## PLD4 (Phospholipase D family member 4), Sus scrofa

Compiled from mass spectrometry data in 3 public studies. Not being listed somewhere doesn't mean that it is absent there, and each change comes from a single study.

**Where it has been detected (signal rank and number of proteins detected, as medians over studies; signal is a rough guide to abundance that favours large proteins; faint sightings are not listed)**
lung [no. 2100 of 6100 (1 study)]
airway leukocytes [no. 1500 of 2400 (1 study)]
lung [no. 3100 of 4600 (1 study)]